## Homo sapiens GCC1 GRIP and coiled-coil domain-containing protein 1 (entries 1 to 178 of 356)

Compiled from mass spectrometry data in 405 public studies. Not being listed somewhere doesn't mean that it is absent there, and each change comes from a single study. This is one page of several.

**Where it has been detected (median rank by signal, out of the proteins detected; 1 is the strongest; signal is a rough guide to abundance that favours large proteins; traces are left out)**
- H1975 cells  #200 of 3000 (1 study)
- KM12SM cells  #580 of 6700 (1 study)
- KM12C cells  #780 of 6800 (1 study)
- VL-17A cells  #920 of 6100 (1 study)
- Merkel cell carcinoma xenograft tumor (Homo sapiens with Mus musculus)  #1500 of 11000 (1 study)
- MCF7 and T47D cells  #1300 of 7400 (1 study)
- embryoid bodies  #1600 of 7200 (1 study)
- pancreas  #1500 of 6200 (1 study)
- fibroblasts (Homo sapiens with Human betaherpesvirus 5)  #1700 of 6900 (1 study)
- HT-29 cells  #1900 of 9100 (3 studies, 1800 to 3200)
- foreskin fibroblasts  #1700 of 7200 (1 study)
- imBMEP-A cells  #1200 of 3500 (1 study)
- CD8+ CAR-T cells  #1700 of 6400 (1 study)
- ARPE-19 cells  #2000 of 8300 (1 study)
- BT-20 cells  #2000 of 8100 (1 study)
- OCI-Ly1 cells  #2000 of 7900 (1 study)
- SK-MEL-28 cells  #2300 of 11000 (1 study)
- K029A cells  #1800 of 6600 (1 study)
- SK-BR-3 cells  #1700 of 5700 (2 studies, 1200 to 2200)
- mesenchymal stem cells  #1900 of 6900 (2 studies, 1500 to 2400)
- mesangial cells  #1900 of 6800 (1 study)
- RC-K8 cells  #2100 of 7800 (1 study)
- MEL202 R625G-DEG cells  #2100 of 7900 (1 study)
- kidney tubular epithelial cells  #2300 of 9200 (1 study)
- KBM-7 cells  #2100 of 7500 (1 study)
- EBC-1 cells  #1700 of 5000 (2 studies, 1300 to 2200)
- prostate cancer cells  #2400 of 8400 (2 studies, 1500 to 3200)
- LNCaP AI cells  #2200 of 6700 (1 study)
- SaOS-2 cells  #2000 of 5400 (2 studies, 1100 to 2800)
- HepAD38 cells  #1800 of 4400 (1 study)
- MD55A3 cells  #2400 of 7700 (1 study)
- pleura  #2100 of 5500 (1 study)
- HFFF-TERT fibroblasts (Homo sapiens with human cytomegalovirus)  #2100 of 5800 (1 study)
- patient-derived tumoroids  #2300 of 6600 (1 study)
- transplanted colon organoids  #2000 of 4700 (1 study)
- THP-1 macrophages (Homo sapiens with Vaccinia virus)  #2500 of 7200 (1 study)
- osteoblasts  #2500 of 7100 (1 study)
- nasal mucosa  #1900 of 4000 (1 study)
- colon organoids  #2600 of 7500 (1 study)
- iPSC-derived dopaminergic neurons  #2800 of 8800 (1 study)
- bone marrow mesenchymal stem cells  #2600 of 7100 (1 study)
- urothelial cells  #2700 of 7500 (1 study)
- soleus muscle  #2300 of 5800 (1 study)
- fibroblasts  #2700 of 7300 (3 studies, 2200 to 5300)
- urothelial cells (Homo sapiens with BK polyomavirus)  #2700 of 7500 (1 study)
- fibroblasts (Homo sapiens with Murine respirovirus)  #2700 of 7300 (1 study)
- pancreatic cancer cell lines  #1800 of 3500 (1 study)
- colon goblet cells  #2600 of 6800 (1 study)
- DAOY cells  #2600 of 7000 (1 study)
- metastatic pancreatic ductal adenocarcinoma tumor  #2600 of 7000 (1 study)
- HFFF2 cells (Homo sapiens with Human betaherpesvirus 5)  #2600 of 6800 (1 study)
- bone marrow stromal stem cells  #1900 of 3700 (1 study)
- dermal microvascular endothelial cells  #2600 of 6700 (2 studies)
- Huh7 cells (Homo sapiens with MERS coronavirus)  #2600 of 6900 (1 study)
- valve interstitial cells  #2800 of 7600 (1 study)
- MCF-7 cells  #2600 of 6400 (15 studies, middle half 2300 to 3300)
- TT cells  #2900 of 8100 (1 study)
- giant cell tumor of bone cells  #2700 of 7000 (1 study)
- glioblastoma cells  #3000 of 8700 (2 studies, 3000 to 3100)
- germinal vesicle oocytes  #2500 of 6000 (1 study)
- NALM-6 cells  #3000 of 8100 (1 study)
- 1BR3-hTERT cells  #2900 of 7400 (1 study)
- prostate cancer organoids  #2800 of 7100 (1 study)
- T24 cells  #3000 of 7700 (2 studies, 2400 to 3500)
- synovial membrane  #2800 of 7000 (1 study)
- HaCaT cells  #3100 of 8400 (3 studies, 3100 to 3200)
- 451Lu cells  #2100 of 4000 (1 study)
- renal proximal tubular epithelial cells  #3000 of 7500 (1 study)
- osteosarcoma cells  #2900 of 7100 (1 study)
- melanoma  #2900 of 7400 (2 studies, 2700 to 3200)
- HFFF-TERT fibroblasts (Homo sapiens with Human betaherpesvirus 5)  #2900 of 7000 (2 studies, 2300 to 3400)
- MDA-MB-468 cells  #2800 of 6700 (3 studies, 2200 to 3100)
- hTERT RPE-1 cells  #3000 of 7800 (2 studies, 2100 to 4000)
- Hs 578T cells  #2600 of 5500 (1 study)
- HFFF2 cells  #2800 of 6700 (1 study)
- SU.86.86 cells  #3100 of 7900 (1 study)
- 1321N1 cells  #3700 of 11000 (1 study)
- WM239A cells  #3000 of 7200 (1 study)
- skin-derived mast cells  #2300 of 4100 (1 study)
- SUM159PT cells  #2800 of 6400 (3 studies, 2700 to 4200)
- KYSE-270 cells  #3200 of 8300 (1 study)
- 2-cell embryo  #2800 of 6100 (1 study)
- iPSC-derived neurons  #2900 of 6800 (2 studies, 1600 to 4200)
- renal proximal tubular epithelial cells (Homo sapiens with BK polyomavirus)  #3100 of 7500 (1 study)
- BT-474 cells  #2700 of 5800 (4 studies, 2200 to 3300)
- A431/CCKBR cells  #2100 of 3500 (1 study)
- RKO cells  #3000 of 7100 (4 studies, 1400 to 3900)
- U-87 MG cells  #3200 of 7900 (2 studies, 2900 to 3500)
- COR-L24 cells  #3400 of 8500 (1 study)
- MNT-1 cells  #2800 of 5800 (2 studies, 1700 to 3800)
- blood platelets  #2200 of 3700 (2 studies, 2100 to 2300)
- MM.1S cells  #3100 of 6900 (4 studies, 2400 to 4200)
- LNCaP cells  #3000 of 6600 (3 studies, 2800 to 3000)
- Huh7 cells (Homo sapiens with SARS coronavirus)  #3000 of 6500 (1 study)
- LS1034 cells  #3300 of 7900 (1 study)
- SW620 cells  #3200 of 7300 (2 studies, 930 to 5400)
- SW1990 cells  #3100 of 7000 (1 study)
- pancreatic cancer cells  #2900 of 6300 (1 study)
- embryonic stem cells  #3600 of 9300 (2 studies, 3100 to 4000)
- pancreatic neuroendocrine neoplasm  #3100 of 7000 (1 study)
- SNU-423 cells  #3000 of 6600 (1 study)
- A-498 cells  #3200 of 7400 (1 study)
- HFFF-TERT fibroblasts (Homo sapiens with Vaccinia virus)  #3100 of 6900 (2 studies, 2700 to 3600)
- BT-549 cells  #3200 of 7200 (2 studies, 2600 to 3800)
- H441 cells  #3300 of 7700 (2 studies, 3200 to 3500)
- TIG-3 cells  #3100 of 6700 (1 study)
- HFFF-TERT fibroblasts  #3100 of 6900 (2 studies, 2600 to 3600)
- pericytes (Homo sapiens with Severe acute respiratory syndrome coronavirus 2)  #3000 of 6500 (1 study)
- LS180 cells  #3900 of 11000 (1 study)
- ovarian tumor  #3600 of 8900 (1 study)
- pericytes (Homo sapiens with Human immunodeficiency virus 1 with Severe acute respiratory syndrome coronavirus 2)  #3100 of 6500 (1 study)
- bone marrow plasma cells  #2700 of 4900 (2 studies, 2600 to 2700)
- HepG2 cells  #3200 of 7000 (14 studies, middle half 2600 to 3700)
- skin fibroblasts  #2900 of 5700 (3 studies, 2600 to 4000)
- K562 cells  #3300 of 7500 (9 studies, middle half 2900 to 4900)
- lung  #3800 of 9800 (2 studies, 3300 to 4300)
- HaCaT cells (Homo sapiens with Human alphaherpesvirus 1)  #2900 of 5800 (1 study)
- Huh7 cells (Homo sapiens with Severe acute respiratory syndrome coronavirus 2)  #3400 of 7600 (1 study)
- A431 cells  #3500 of 8000 (2 studies, 3200 to 3700)
- Ramos cells  #3200 of 6700 (2 studies, 2500 to 3900)
- A549 cells (Homo sapiens with Influenza A virus)  #3600 of 8600 (3 studies, 3500 to 3600)
- NCI-H929 cells  #3600 of 8500 (1 study)
- fibroblasts (Homo sapiens with human cytomegalovirus)  #3200 of 6600 (1 study)
- 22Rv1 cells  #3200 of 6700 (3 studies, 2100 to 3300)
- Huh7 cells  #3500 of 7900 (6 studies, 2600 to 5700)
- cancer cell lines  #3300 of 6900 (2 studies)
- HCCLM3 cells  #3000 of 5800 (1 study)
- NCI-H660 cells  #3900 of 9500 (1 study)
- testis  #3000 of 5700 (1 study)
- head and neck squamous cell carcinoma tumor  #3800 of 9200 (1 study)
- VCaP cells  #3400 of 7100 (1 study)
- cardiac endothelial cells  #3700 of 8400 (1 study)
- SK-MEL-2 cells  #3600 of 8000 (1 study)
- GAMG cells  #3400 of 7000 (2 studies, 3200 to 3500)
- T47D cells  #3100 of 5900 (3 studies, 1800 to 3700)
- iPSC-derived midbrain progenitor cells  #3300 of 6700 (1 study)
- EA.hy926 cells  #3600 of 7900 (2 studies, 2300 to 4900)
- NT2-D1 cells  #2800 of 4800 (1 study)
- liver endothelial cells  #3700 of 8400 (1 study)
- iPSC-derived macrophages  #3900 of 9100 (1 study)
- KM12L4a cells  #3000 of 5600 (1 study)
- JJN-3 cells  #3700 of 8400 (1 study)
- colorectal adenoma  #2900 of 5200 (2 studies, 2200 to 3600)
- Caco-2 cells  #3400 of 7100 (2 studies, 2700 to 4200)
- Calu-3 cells (Homo sapiens with Severe acute respiratory syndrome coronavirus 2)  #3500 of 7400 (3 studies, 2200 to 4100)
- pericytes  #3300 of 6500 (1 study)
- aortic endothelial cells  #3800 of 8600 (1 study)
- SH-SY5Y cells  #3800 of 8400 (9 studies, middle half 3100 to 4300)
- RPMI-8226 cells  #3200 of 6200 (2 studies, 2400 to 4100)
- adrenal gland  #3400 of 6900 (2 studies, 2600 to 4200)
- MFM223 and MDA-MB-231 cells  #3400 of 6900 (1 study)
- N/TERT-1 keratinocytes  #3400 of 6900 (1 study)
- lung endothelial cells  #3800 of 8500 (1 study)
- pelvis bone marrow  #3100 of 5500 (1 study)
- astrocytes  #3100 of 5600 (1 study)
- MDA-MB-231-LM2 cells  #3100 of 5600 (1 study)
- HEK293 cells  #3600 of 7200 (15 studies, middle half 3500 to 4600)
- MCF10A cells  #3500 of 6800 (4 studies, 3400 to 4600)
- A549-hACE2 cells (Homo sapiens with Severe acute respiratory syndrome coronavirus 2)  #3400 of 6700 (1 study)
- ovarian clear cell carcinoma cells  #3300 of 6100 (1 study)
- kidney endothelial cells  #3900 of 8500 (1 study)
- Hep3B2.1-7 cells  #3400 of 6600 (1 study)
- GP2d cells  #3300 of 6200 (1 study)
- peripheral blood mononuclear cells  #3300 of 6100 (2 studies, 3100 to 3500)
- KM12 cells  #3500 of 6700 (1 study)
- RPTEC/TERT1 cells  #2700 of 4000 (1 study)
- T-REx-293 cells  #4000 of 8900 (1 study)
- KURAMOCHI cells  #3000 of 5100 (1 study)
- lymphoma cell lines  #4100 of 9100 (1 study)
- A549-hACE2 cells  #3500 of 6700 (1 study)
- HUVEC  #4000 of 8500 (3 studies, 3000 to 4400)
- 293T cells (Homo sapiens with Severe acute respiratory syndrome coronavirus 2)  #3800 of 7600 (1 study)
- 293T cells  #3800 of 7600 (1 study)
- Calu-3 cells  #3700 of 7400 (2 studies, 3300 to 4200)
- astrocytes (Homo sapiens with Human immunodeficiency virus 1 with Severe acute respiratory syndrome coronavirus 2)  #3200 of 5600 (1 study)
- brain endothelial cells  #4000 of 8500 (1 study)
- blood outgrowth endothelial cells  #4000 of 8300 (1 study)
- exocrine pancreas  #3600 of 6700 (1 study)